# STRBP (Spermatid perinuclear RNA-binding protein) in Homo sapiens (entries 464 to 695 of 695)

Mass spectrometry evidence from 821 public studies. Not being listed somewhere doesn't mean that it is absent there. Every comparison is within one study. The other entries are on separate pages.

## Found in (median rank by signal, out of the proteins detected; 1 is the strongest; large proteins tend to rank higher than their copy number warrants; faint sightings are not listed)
GSC456 glioblastoma stem cells	#3900 of 7000 (1 study)
renal proximal tubular epithelial cells	#4100 of 7500 (1 study)
cultured breast cell line	#3900 of 6900 (1 study)
kidney tubulointerstitium	#3900 of 6800 (1 study)
iPSC-derived cardiomyocytes	#3800 of 6500 (3 studies, 950 to 4500)
urothelial cells	#4100 of 7500 (1 study)
renal proximal tubular epithelial cells (Homo sapiens with BK polyomavirus)	#4100 of 7500 (1 study)
jejunal mucosa	#3900 of 6400 (1 study)
iPSC-derived astrocytes (Homo sapiens with JC polyomavirus)	#4300 of 7600 (1 study)
colon cancer cells	#3900 of 6100 (1 study)
valve interstitial cells	#4300 of 7600 (1 study)
pancreatic tumor	#4500 of 8200 (2 studies, 3900 to 5200)
colon goblet cells	#4100 of 6800 (1 study)
A-498 cells	#4400 of 7400 (1 study)
microglia	#4400 of 7200 (1 study)
metastatic pancreatic ductal adenocarcinoma tumor	#4400 of 7000 (1 study)
melanoma	#4500 of 7300 (3 studies, 1800 to 4600)
1BR3-hTERT cells	#4800 of 7400 (1 study)
fibroblasts	#4800 of 7600 (1 study)
organotypic epidermis	#4600 of 6700 (1 study)
mesangial cells	#4700 of 6800 (1 study)
IMR-90 cells	#4900 of 7500 (1 study)
bone marrow mesenchymal stem cells	#4900 of 7100 (1 study)

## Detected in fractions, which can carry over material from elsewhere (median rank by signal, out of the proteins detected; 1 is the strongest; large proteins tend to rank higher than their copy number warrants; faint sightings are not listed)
HEK293 cells, chromatin	#120 of 4500 (1 study)
HEK293F cells, nucleus	#190 of 5100 (1 study)
U2OS cells, chromatin	#230 of 3600 (2 studies, 76 to 380)
REH cells, nucleus	#180 of 1400 (1 study)
HEK293T cells, microsomes	#470 of 6400 (1 study)
KBM-7 cells, chromatin	#340 of 3200 (1 study)
Huh7 cells, nucleus	#410 of 4200 (1 study)
ASC52telo cells, extracellular vesicles	#410 of 3700 (1 study)
HEK293 cells, exported nanoparticle-condensate complexes	#440 of 2500 (1 study)
HAP1 cells, nucleus	#440 of 2400 (1 study)
naive pluripotent stem cells, chromatin	#680 of 5600 (1 study)
retina, extracellular vesicles	#340 of 1300 (1 study)
A549 cells, nucleus	#420 of 1500 (1 study)
U2OS cells, nucleus	#460 of 1600 (1 study)
NCCIT cells, membranes	#670 of 3400 (1 study)
U2OS cells, microtubule-enriched residue	#620 of 2800 (1 study)
K562 cells, NP-40-soluble fraction	#890 of 5400 (1 study)
HEK293 cells, Sarkosyl-soluble fraction	#710 of 3300 (1 study)
glioblastoma cells, mitochondria-associated membranes	#1100 of 7500 (1 study)
iPSC-derived cardiac fibroblast matrix, decellularized extracellular matrix	#1100 of 5700 (1 study)
BLaER1 cells, chromatin	#1100 of 4800 (1 study)
LS1034 cells, culture medium	#1400 of 5700 (1 study)
MDA-MB-231 cells, nucleus	#1300 of 4600 (1 study)
RPE1 cells, chromatin	#1300 of 4600 (1 study)
HEK293F cells, cytoplasm	#1600 of 5700 (1 study)

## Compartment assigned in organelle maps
nucleus (UniProt gives cytoplasm)	U2OS cells, NCI-H1568 cells, NCI-H2009 cells, NCI-H727 cells, HEK293 cells, iNeurons, HCT116 cells, CFBE41o- cells
nucleus, including nucleolus (UniProt gives cytoplasm)	HCC827 cells, MCF7 cells, NCI-H322 cells, U251 cells

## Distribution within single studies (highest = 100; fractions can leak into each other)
endometrium cancer cell lines 100, prostate cancer cell lines 90, haematopoietic and lymphoid cancer cell lines 86, large intestine cancer cell lines 85, down to central nervous system cancer cell lines 33
MCF7 cells 100, HCC1187 cells 83, SK-BR-3 cells 71, LCC2 cells 64, down to HCC1569 cells 43
MCF7 cells 100, HCC1419 cells 97, CAL-51 cells 75, T47D cells 65, down to MDA-MB-157 cells 40
HCC1599 cells 100, HCC2157 cells 81, SUM185PE cells 70, MDA-MB-453 cells 65, down to MDA-MB-231 cells 44
induced pluripotent stem cells 100, embryoid bodies 93, foreskin fibroblasts 33
RKO cells 100, induced pluripotent stem cells 51, HT-29 cells 41
embryonic stem cells 100, embryoid bodies 91, foreskin fibroblasts 37
embryonic stem cells 100, embryoid bodies 80, foreskin fibroblasts 32
RS4;11 cells cell surface 100, REH cells cell surface 84, KOPN-8 cells cell surface 84, SUP-B15 cells cell surface 68, down to BV-173 cells cell surface 25
RS4;11 cells 100, SD-1 cells 73, SKM-1 cells 69, MM1 cells 49, down to OCI-AML3 cells 18
RPMI-7951 cells 100, A375 cells 84, G-361 cells 68, SK-MEL-3 cells 49, down to SK-MEL-1 cells 48
induced pluripotent stem cells 100, HUVEC 13, iPSC-derived endothelial cells 12
Jurkat cells 100, HEK293T cells 52, CAL-33 cells 25, SK-N-AS cells 19
HEK293T cells 100, U2OS cells 50, HCT116 cells 49, RPE1 cells 19
Huh7 cells 100, Hep3B cells 85, HuH-6 cells 85, HuH-1 cells 75, down to SNU-387 cells 3
K562 cells 100, Jurkat cells 82, MCF7 cells 64, SK-MEL-147 cells 46, down to SK-MEL-2 cells 33
MIA PaCa-2 cells 100, Panc 10.05 cells 94, HPAC cells 43, PANC-1 cells 29, down to AsPC-1 cells 24
Huh7 cells 100, Hep3B cells 85, Huh-6 cells 85, HuH-1 cells 76, down to SNU-387 cells 3
GIN8 cells 100, GIN31 cells 41, GIN28 cells 38, astrocytes 27
IGROV1 cells 100, NIH:OVCAR-3 cells 89, OVSAHO cells 59, A2780 cells 58, down to JHOC-5 cells 35
fractions of neural stem cells: nucleus 100, whole 56, cytosol 48
K562 cells 100, NOMO-1 cells 59, MOLM-16 cells 17
fractions of HEK293T cells: microsomes 100, whole 46, REEP5-positive ER membrane vesicles 18
fractions of HEK293T cells: microsomes 100, whole 58, SEC61b-positive ER membrane vesicles 40

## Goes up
SARS-CoV-2 infection vs mock, in primary human brain astrocytes cultured from healthy cortical tissue: 1.5-fold (n=3)
HIV-1 and SARS-CoV-2 co-infection vs mock, in primary human brain astrocytes cultured from healthy cortical tissue: 1.7-fold (n=3)
triple-negative breast tumor vs matched adjacent non-tumor tissue, in surgically resected breast tissue from patients with triple-negative breast cancer: 2.7-fold (n=9)
primary colorectal cancer tumour vs normal colon tissue, in formalin-fixed paraffin-embedded tissue from colorectal cancer patients: 1.7-fold (n=16)
14 days of differentiation (PBS) vs undifferentiated, in human neural stem cells differentiated in culture for 14 days vs human neural stem cells in culture: 1.8-fold (n=3)
90 days of differentiation vs undifferentiated stem cells, in human neocortex-derived neuroepithelial stem cell cultures: 1.5-fold (n=3)
rosiglitazone vs solvent control, in adipocytes differentiated in culture from stromal vascular fraction cells of human subcutaneous adipose tissue: 1.6-fold (n=7)
cerebral amyloid angiopathy vs non-demented controls (Braak 0-3), in frontal cortex tissue homogenates from human donors: 2.1-fold (n=5)
poliovirus (3 h) vs mock, in polysomes isolated from human Huh7 cells: 2.3-fold (n=3)
poliovirus (4 h) vs mock, in polysomes isolated from human Huh7 cells: 1.7-fold (n=3)
iPSC 201B7 vs parental dermal fibroblasts, in human induced pluripotent stem cells 201B7 vs human dermal fibroblasts HDF1388 in culture: 5.2-fold (n=3)
day 5 vs day 0 of doxycycline-induced NGN3 differentiation, in human NGN3-inducible iPSC-derived neurons (NGN3m line) differentiated in culture: 1.7-fold (n=3)
day 5 vs day 3 of doxycycline-induced NGN3 differentiation, in human NGN3-inducible iPSC-derived neurons (NGN3m line) differentiated in culture: 1.5-fold (n=3)
hepatocellular carcinoma tumor vs adjacent non-tumor tissue, in liver tissue from patients with hepatocellular carcinoma: 1.6-fold (n=124)
lymphocyte-rich hepatocellular carcinoma vs adjacent normal tissue, in formalin-fixed paraffin-embedded liver tissue from patients with hepatocellular carcinoma: 2.7-fold (n=13)
large cell neuroendocrine carcinoma vs adenocarcinoma, in early-stage non-small cell lung cancer tumours: 1.7-fold (n=10)
radioresistant vs parental (radiosensitive), in human MDA-MB-231 triple-negative breast cancer cells: 2-fold (n=3)
signet ring carcinoma cells vs non-cancerous epithelial cells, in laser-microdissected cells from formalin-fixed prostate tissue of a patient with signet ring cell carcinoma: 1.7-fold (n=3)
differentiated vs undifferentiated, wild type, in human SH-SY5Y neuroblastoma cells: 2.2-fold (n=3)
FB23-2 (8 µM, 24 h) vs DMSO, in patient-derived SU-DIPGXIII diffuse midline glioma cells: 1.5-fold (n=3)
SW620 vs SW480 cells, in human SW620 colorectal adenocarcinoma cells vs human SW480 colorectal adenocarcinoma cells: 1.3-fold (n=3)
H2O2 (60 min) vs untreated, in chromatin fraction of human U2OS cells: 2.1-fold (n=4)

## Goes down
PeS-9 (4 µM, 48 h) vs DMSO vehicle, in human 22Rv1 prostate cancer cells: 1.6-fold (n=3)
A922500 (DGAT1 inhibitor, 72 h) vs untreated, in human A375 melanoma cells: 1.7-fold (n=3)
EBV infection (4 days) vs uninfected, in primary B cells isolated from human peripheral blood and cultured: 1.4-fold (n=3)
EBV infection (7 days) vs uninfected, in primary B cells isolated from human peripheral blood and cultured: 1.4-fold (n=3)
EBV infection (14 days) vs uninfected, in primary B cells isolated from human peripheral blood and cultured: 1.6-fold (n=3)
EBV infection (28 days) vs uninfected, in primary B cells isolated from human peripheral blood and cultured: 1.7-fold (n=3)
interferon gamma (600 ng/ml, 48 h) vs DMSO vehicle control, in colorectal cancer patient-derived organoid cells expanded in culture: 1.5-fold (n=3)
orthochromatic stage vs polychromatophilic stage, in FACS-sorted erythroid cells from in vitro differentiation of human CD34+ hematopoietic stem and progenitor cells: 1.8-fold (n=4)
USP18 knockout vs wild type, both treated with IFN, in human HAP1 cells: 1.5-fold (n=3)
gefitinib-resistant HCC827/GR vs parental HCC827, in human HCC827 lung adenocarcinoma cells: 2.3-fold (n=3)
cysteine-free medium vs complete medium (24 h), in human HEK293T cells: 1.5-fold (n=4)
day 12 of hepatogenic differentiation vs day 0 undifferentiated, in human induced pluripotent stem cells undergoing hepatogenic differentiation: 3.7-fold (n=4)
day 12 of HC3X differentiation vs day 0 undifferentiated, in human induced pluripotent stem cells undergoing hepatogenic differentiation: 4.3-fold (n=4)
day 7 vs day 0 of differentiation, in human imBMEP-A immortalized bone marrow erythroid progenitor cells: 4.8-fold (n=8)
Inflachromene (5 days) vs untreated, in proliferative early-passage human IMR90 lung fibroblasts: 5.8-fold (n=3)
serum starvation (0.01% FBS, 1 day) vs complete medium, in proliferative early-passage human IMR90 lung fibroblasts: 1.5-fold (n=3)
induced hepatocytes vs iPSCs, both control, in induced hepatocytes differentiated from human iPSCs in culture vs human induced pluripotent stem cells: 2-fold (n=5)
Ngn2-induced neurons (18 days) vs hiPSCs, in human hiPSC-derived Ngn2-induced neurons vs human hiPSCs: 1.7-fold (n=2)
day 2 vs day 0 of neuronal differentiation, in H9 human embryonic stem cells differentiating into induced neurons by NGN2 induction: 1.5-fold (n=2)
day 4 vs day 0 of neuronal differentiation, in H9 human embryonic stem cells differentiating into induced neurons by NGN2 induction: 1.9-fold (n=2)
day 6 vs day 0 of neuronal differentiation, in H9 human embryonic stem cells differentiating into induced neurons by NGN2 induction: 2.1-fold (n=2)
day 8 vs day 0 of neuronal differentiation, in H9 human embryonic stem cells differentiating into induced neurons by NGN2 induction: 2.3-fold (n=2); this study has 2 more such comparisons
day 40 neurons vs undifferentiated iPSCs, in human iPSC-derived NGN2-induced glial-free excitatory neurons (igNeurons) differentiated from iPSCs: 2.5-fold (n=3)
ATG12 knockout vs wild type, in human H9 embryonic stem cell-derived induced neurons at day 20 of differentiation: 1.3-fold (n=4)
day 7 of neuronal induction vs undifferentiated iPSCs, in human iPSC-derived cells carrying doxycycline-inducible NGN2, cultured feeder-free: 1.8-fold (n=3)
day 14 of neuronal induction vs undifferentiated iPSCs, in human iPSC-derived cells carrying doxycycline-inducible NGN2, cultured feeder-free: 1.8-fold (n=3)
iPSC-derived endothelial cells (day 21) vs undifferentiated iPSCs, in human iPSC-derived endothelial cells vs human induced pluripotent stem cells: 6.5-fold (n=3)
day 17 of differentiation vs day 0, in human induced pluripotent stem cells differentiated into keratinocytes in culture: 2.6-fold (n=5)
H1N1 (MOI 5, 5 days) vs mock infection, in human iPSC-derived (KOLF2.1J) neurons differentiated for 21 days: 1.7-fold (n=3)
day 4 of differentiation vs day 0 iPSCs, in human Ff-I01 iPSCs differentiated into hepatocyte-like cells in 2D culture: 1.9-fold (n=2)
day 7 of differentiation vs day 0 iPSCs, in human Ff-I01 iPSCs differentiated into hepatocyte-like cells in 2D culture: 1.3-fold (n=3)
day 9 of differentiation vs day 0 iPSCs, in human Ff-I01 iPSCs differentiated into hepatocyte-like cells in 2D culture: 1.5-fold (n=3)
day 11 of differentiation vs day 0 iPSCs, in human Ff-I01 iPSCs differentiated into hepatocyte-like cells in 2D culture: 1.7-fold (n=3); this study has 3 more such comparisons
imatinib-resistant ImR vs parental K562, both drug-free, in human K562 chronic myeloid leukemia cells and their imatinib-resistant derivative ImR: 1.5-fold (n=4)
10 nM R1881 vs ethanol vehicle, in human LNCaP cells grown in charcoal-stripped serum medium: 1.8-fold (n=3)
classical Hodgkin lymphoma cells vs germinal centre B cells, in laser-microdissected cells from FFPE lymph node tissue of a patient with composite lymphoma: 3-fold (n=4, technical repeats)
classical Hodgkin lymphoma cells vs small lymphocytic lymphoma cells, in laser-microdissected cells from FFPE lymph node tissue of a patient with composite lymphoma: 3.5-fold (n=4, technical repeats)
palbociclib (7 days) vs DMSO, in serum-containing medium, in human MDA-MB-231 breast cancer cells: 1.5-fold (n=2)
palbociclib (7 days) vs DMSO, serum-free medium for the last 24 h, in human MDA-MB-231 breast cancer cells: 1.5-fold (n=3)
PMA vs untreated, in human MO3.13 oligodendroglial cell line: 1.5-fold (n=3)
wheldone (1 µM, 24 h) vs DMSO, in human OV231 ovarian cancer cells: 1.6-fold (n=3)
wheldone (1 µM, 24 h) vs DMSO, in human OVCAR3 ovarian cancer cells: 1.6-fold (n=3)
day 59 duct-like organoids vs day 13 pancreatic progenitors, in pancreatic cells differentiated in vitro from human embryonic stem cell line HUES8: 1.6-fold (n=3)
5 uM brequinar (7 days) vs DMSO, in human PaTu-8902 pancreatic cancer cells: 1.3-fold (n=3)
PC3 prostate cancer cells vs benign RWPE-1 cells, both in MEM, in human PC3 prostate cancer cells vs human RWPE-1 benign prostate epithelial cells: 3.4-fold (n=3)
retinoic acid (7 days) vs vehicle, in human SH-SY5Y neuroblastoma cells: 1.7-fold (n=3)
FT671 vs DMSO, undifferentiated, in human SH-SY5Y neuroblastoma cells: 1.6-fold (n=3)
differentiation for 10 days vs undifferentiated, wild type, in human SH-SY5Y neuroblastoma cells: 1.6-fold (n=3)
3D culture vs 2D culture, in human SK-HEP-1 hepatocellular carcinoma cells: 1.6-fold (n=4)
PMA-differentiated M0 macrophages vs undifferentiated THP-1 monocytes, in PMA-differentiated human THP-1 macrophages vs human THP-1 cells: 1.7-fold (n=3)
prostratin vs untreated, in human U1 promonocytic cells latently infected with HIV-1: 1.4-fold (n=3)

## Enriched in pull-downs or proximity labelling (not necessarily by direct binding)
LNA phosphorothioate SSO pull-down vs beads alone, in streptavidin bead pull-downs from lysates of differentiated human KM571 muscle cells: quantified only in LNA SSO (n=3)
tcDNA phosphorothioate SSO pull-down vs beads alone, in streptavidin bead pull-downs from lysates of differentiated human KM571 muscle cells: quantified only in tcDNA SSO (n=3)
tcDNA TSB-C1 pull-down vs beads alone, in streptavidin bead pull-downs from lysates of differentiated human KM571 muscle cells: quantified only in tcDNA TSB-C1 (n=3)
tcDNA TSB-T3 pull-down vs beads alone, in streptavidin bead pull-downs from lysates of differentiated human KM571 muscle cells: quantified only in tcDNA TSB-T3 (n=3)
BirA*-METTL16 (N-terminal) pull-down vs NLS-BirA*, in streptavidin BioID pull-downs from human HEK293 T-REx Flp-In cells: quantified only in METTL16 N-term (n=3)
ADAR1 p110 wild-type bait vs GFP control bait, no interferon, in tagged-bait pull-downs from human Flp-In T-REx 293 cells: quantified only in p110 WT untreated (n=3)
ADAR1 p150 wild-type bait vs GFP control bait, no interferon, in tagged-bait pull-downs from human Flp-In T-REx 293 cells: quantified only in p150 WT untreated (n=2)
ADAR1 p110 wild-type bait vs GFP control bait, interferon treated, in tagged-bait pull-downs from human Flp-In T-REx 293 cells: quantified only in p110 WT IFN (n=3)
ADAR1 p150 wild-type bait vs GFP control bait, interferon treated, in tagged-bait pull-downs from human Flp-In T-REx 293 cells: quantified only in p150 WT IFN (n=3)
BirA-ADAR1 p110 vs BirA-GFP, untreated, in BioID proximity-labeling pull-downs from human Flp-In T-REx 293 cells: quantified only in p110 untreated (n=3)
BirA-ADAR1 p110 vs BirA-GFP, both interferon alpha 2a treated, in BioID proximity-labeling pull-downs from human Flp-In T-REx 293 cells: quantified only in p110 IFN (n=3)
BirA-ADAR1 p110 vs BirA-GFP, both poly(I:C) treated, in BioID proximity-labeling pull-downs from human Flp-In T-REx 293 cells: quantified only in p110 poly(I:C) (n=3)
RNA4.9 sense probe vs antisense probe, in lncRNA RAP-MS pull-downs from human foreskin fibroblasts lytically infected with HCMV Toledo: quantified only in RNA4.9 sense (n=2)
anti-IGF2BP3 pull-down vs control IgG, tunicamycin, in anti-IGF2BP3 or control IgG immunoprecipitates from human HCT116 cells: quantified only in IGF2BP3 tunicamycin (n=3)
ZCCHC4-GFP pull-down vs GFP alone, in anti-GFP pull-downs from human HEK293 cells expressing ZCCHC4-GFP vs anti-GFP pull-downs from human HEK293 cells expressing GFP: quantified only in ZCCHC4-GFP (n=6)
EYA4-APEX vs cytosolic APEX, in APEX proximity-labelling streptavidin pull-downs from human HEK293 cells expressing mu-opioid receptor: 5.6-fold (n=3)
AMP-Rlig1 pull-down vs bead control, unstressed cells, in pull-downs with recombinant AMP-Rlig1 from lysates of human HEK293 Rlig1-knockout cells vs pull-downs with beads alone from lysates of human HEK293 Rlig1-knockout cells: 9.2-fold (n=3)
K57A-Rlig1 pull-down vs bead control, unstressed cells, in pull-downs with recombinant K57A-Rlig1 from lysates of human HEK293 Rlig1-knockout cells vs pull-downs with beads alone from lysates of human HEK293 Rlig1-knockout cells: 5.8-fold (n=3)
AMP-Rlig1 pull-down vs bead control, menadione-treated cells, in pull-downs with recombinant AMP-Rlig1 from lysates of human HEK293 Rlig1-knockout cells vs pull-downs with beads alone from lysates of human HEK293 Rlig1-knockout cells: 4.4-fold (n=3)
K57A-Rlig1 pull-down vs bead control, menadione-treated cells, in pull-downs with recombinant K57A-Rlig1 from lysates of human HEK293 Rlig1-knockout cells vs pull-downs with beads alone from lysates of human HEK293 Rlig1-knockout cells: 3.7-fold (n=3)
Flag-GNL3 pull-down vs Flag vector control pull-down, in anti-Flag pull-downs from human HEK293 cells stably expressing Flag vector or Flag-GNL3: quantified only in Flag-GNL3 (n=3)
wild-type eGFP-FUS co-IP vs FLAG-eGFP control co-IP, in anti-GFP co-IPs from human HEK293T cells expressing eGFP-tagged proteins: quantified only in WT FUS (n=3)
P525L eGFP-FUS co-IP vs FLAG-eGFP control co-IP, in anti-GFP co-IPs from human HEK293T cells expressing eGFP-tagged proteins: quantified only in P525L FUS (n=3)
organic solvent extraction followed by Ti4+-IMAC capture vs total cell lysate, in human 293T cells: 46-fold (n=3)
organic solvent extraction of cross-linked nucleic acid-protein complexes vs total cell lysate, in human 293T cells: 8.3-fold (n=3)
ZBTB7A-GFP pull-down vs GFP alone, in anti-GFP chromatin pull-downs from human HEK293T cells with doxycycline-induced GFP-tagged protein: quantified only in ZBTB7A-GFP (n=2)
TurboID-FOXI1 pull-down vs TurboID alone, in streptavidin pull-downs from human 293T cells expressing TurboID: 7.4-fold (n=3)
TurboID-FOXN4 pull-down vs TurboID alone, in streptavidin pull-downs from human 293T cells expressing TurboID: 6.1-fold (n=3)
TRMT112-BirA* pull-down vs BirA* alone, in BioID streptavidin pull-downs from human HEK293T cells: 4.9-fold (n=5)
TRMT112-BirA* pull-down vs eGFP-BirA*, in BioID streptavidin pull-downs from human HEK293T cells: 10-fold (n=5)
full-length HA-NS1 (PR8, S103/I106, G184) pull-down vs untransfected control, in anti-HA pull-downs from human HEK293T cells: 25-fold (n=4)
full-length HA-NS1 (F103/M106, G184) pull-down vs untransfected control, in anti-HA pull-downs from human HEK293T cells: 11-fold (n=4)
K1 anti-dsRNA antibody pull-down vs control, in anti-dsRNA antibody pull-downs from human HEK293T cell lysate: 2.9-fold (n=4)
Flag-YTHDC1 pull-down vs empty vector pull-down, in anti-FLAG pull-downs from human HEK293T cells: 6.2-fold (n=3)
HA-tagged IGF2BP2 pull-down vs empty-vector control pull-down, mock-infected, in anti-HA pull-downs from human Huh7.5 hepatoma cells: quantified only in IGF2BP2 mock (n=5)
HA-tagged IGF2BP2 pull-down vs empty-vector control pull-down, Zika virus-infected, in anti-HA pull-downs from human Huh7.5 hepatoma cells: quantified only in IGF2BP2 ZIKV (n=5)
probe BG135 pull-down vs control beads, in streptavidin bead pull-downs from lysate of human INA-6 myeloma cells: 2.9-fold (n=3)
probe BG137 pull-down vs control beads, in streptavidin bead pull-downs from lysate of human INA-6 myeloma cells: 29-fold (n=3)
wild-type FUS-eGFP pull-down vs untargeted control pull-down, in anti-GFP pull-downs from human iPSC-derived neurons: quantified only in FUS WT (n=3)
P525L FUS-eGFP pull-down vs untargeted control pull-down, in anti-GFP pull-downs from human iPSC-derived neurons: quantified only in FUS P525L (n=3)
anti-ER pull-down vs rabbit IgG, both DMSO-treated, in RIME pull-downs from human MCF7 cells: 2.4-fold (n=4)
EVI1 IP vs IgG IP, in 4x PLASS control cells, in anti-EVI1 immunoprecipitates from nuclear lysates of human MUTZ3 cells vs IgG control immunoprecipitates from nuclear lysates of human MUTZ3 cells: quantified only in EVI1 IP PLASS (n=3)
TMEM9B-AS1 RNA pull-down vs negative control RNA pull-down, in RNA pull-downs from differentiated primary human skeletal muscle myotubes: quantified only in TMEM9B-AS1 RNA (n=3)
anti-BOLL pull-down vs IgG control pull-down, in immunoprecipitates from oocyte-like cells differentiated from human H9 embryonic stem cells with BMP4 and BOLL overexpression: 6.8-fold (n=2)
surface biotinylation pull-down vs non-biotinylated control, in KMT2A-rearranged B-cell precursor acute lymphoblastic leukemia patient-derived xenograft cells isolated from spleens of NSG mice: 3.8-fold (n=11)
DUX4-del50 pull-down vs empty vector pull-down, in tandem affinity pull-downs from nuclear extracts of human REH B-cell leukemia cells after 12 h doxycycline induction: quantified only in DUX4-del50 (n=3)
TurboID-TRIM52 pull-down vs TurboID-EGFP pull-down, both untreated, in streptavidin pull-downs of biotinylated proteins from human RKO cells expressing TurboID-TRIM52 vs streptavidin pull-downs of biotinylated proteins from human RKO cells expressing TurboID-EGFP: 3.2-fold (n=3)
UVC-irradiated EdU-labelled vs UVC-irradiated unlabelled, in anti-EdU/streptavidin pull-downs of repaired chromatin from hTert-immortalised human skin fibroblasts: 4.4-fold (n=3)
HA-NPHP4 S862N pull-down vs HA-GFP alone, in anti-HA pull-downs from human SK-N-BE2 neuroblastoma cells expressing HA-tagged proteins: 2.4-fold (n=4)
poly(I:C) vs poly(C), in nucleic acid affinity pull-downs from lysates of human THP-1 cells: quantified only in poly(I:C) (n=4)
TurboID-TAp53β pull-down vs TurboID alone, in streptavidin pull-downs from human U2OS Flp-In T-REx cells expressing TurboID fusions, induced with tetracycline for 24 h: 5.1-fold (n=3)
TurboID-Δ133p53α pull-down vs TurboID alone, in streptavidin pull-downs from human U2OS Flp-In T-REx cells expressing TurboID fusions, induced with tetracycline for 24 h: 4.1-fold (n=3)
TurboID-Δ133p53β pull-down vs TurboID alone, in streptavidin pull-downs from human U2OS Flp-In T-REx cells expressing TurboID fusions, induced with tetracycline for 24 h: 3-fold (n=3)
TurboID-Δ40p53α pull-down vs TurboID alone, in streptavidin pull-downs from human U2OS Flp-In T-REx cells expressing TurboID fusions, induced with tetracycline for 24 h: 3.9-fold (n=3)

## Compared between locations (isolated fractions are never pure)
cancer-associated fibroblasts vs cancer cell lines, in Homo sapiens: 5.5-fold lower (n=3)
nucleus vs cytosol, resting cells, in Homo sapiens CD4+ T cells: 7.9-fold higher (n=3)
isolated cerebral vessels vs bulk cortical tissue, in cortical brain tissue of healthy adult humans: 2.7-fold higher (n=4)
nucleus vs cytoplasm in mock-infected cells, in Homo sapiens cultured cells: 100-fold higher (n=4)
exomeres vs extracellular vesicle pellet, 2D culture, in conditioned medium of human DiFi colorectal cancer cells: 8.3-fold higher (n=3)
supermeres vs extracellular vesicle pellet, 2D culture, in conditioned medium of human DiFi colorectal cancer cells: 13-fold higher (n=3)
embryonic stem cells vs foreskin fibroblasts, in Homo sapiens: 2.8-fold higher (n=3)
FOXJ1-positive vs FOXJ1-negative epithelium, in laser-microdissected epithelial cells from human fallopian tube lesions and high-grade serous carcinoma: 1.7-fold higher (n=25)
fibroblasts vs iPSCs, in Homo sapiens: 2.9-fold lower (n=3)
foreskin fibroblasts vs H9 embryonic stem cells, in Homo sapiens: 2.7-fold lower (n=3)
foreskin fibroblasts vs HS980 embryonic stem cells, in Homo sapiens: 3.1-fold lower (n=3)
nuclear vs cytoplasmic fraction, mock-infected, in Homo sapiens foreskin fibroblasts: quantified only in Nucleus mock (n=3)
nuclear fraction vs cytoplasmic fraction, in Homo sapiens HEK293F cells: 12-fold higher (n=4)
microsomes vs cell lysate, in human HEK293T cells expressing cleavable epitope-tagged REEP5: 2.1-fold higher (n=3)
microsomes vs cell lysate, in human HEK293T cells expressing cleavable epitope-tagged SEC61b: 1.7-fold higher (n=3)
HepG2 cells vs PH5CH hepatocytes, in Homo sapiens: 1.7-fold higher (n=3)
HUVECs vs iPSCs, in Homo sapiens: 7.6-fold lower (n=3)
hiPS cells vs HEK293 cells, both carrying inducible KRAB-dCas9, in Homo sapiens: 2.5-fold higher (n=3)
neurites vs somata, wild-type ZNF804A, in Homo sapiens iPSC-derived cortical neurons: 3.1-fold lower (n=5)
KURAMOCHI vs NIHOVCAR3 cells, in Homo sapiens: 2-fold lower (n=6)
nucleus vs whole cell input, in human neural stem cells: 1.8-fold higher (n=4)
nucleus vs cytosol, in human neural stem cells: 2.1-fold higher (n=4)
hSYN1::dTomato+ neurons vs SOX2::EGFP+ progenitors at day 40, in Homo sapiens: 1.4-fold higher (n=3)
hSYN1::dTomato+ neurons vs SOX2::EGFP+ progenitors at day 60, in Homo sapiens: 1.4-fold higher (n=3)
hSYN1::dTomato+ neurons vs SOX2::EGFP+ progenitors at day 90, in Homo sapiens: 1.7-fold higher (n=3)
hSYN1::dTomato+ neurons vs SOX2::EGFP+ progenitors at day 120, in Homo sapiens: 1.7-fold higher (n=3)
PC3 vs 22RV1 cells, both vehicle controls in full medium, in Homo sapiens: 2.8-fold lower (n=2)
RKO cells vs iPSCs, in Homo sapiens: 2-fold higher (n=3)

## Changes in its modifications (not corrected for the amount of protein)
K112 acetylation (Q96SI9): HDAC3 knockout with catalytically inactive HDAC3 vs wild type, in human HAP1 cells: 1.4-fold higher (n=3)
S465 phosphorylation (Q96SI9): additional 10% serum (10 min) vs untreated, in human SU-DHL-4 cells: 11-fold higher (n=4)
S465 phosphorylation (Q96SI9): MRTX1257 (72 h) vs DMSO, in human SW837 colorectal cancer cells: 1.4-fold lower (n=4)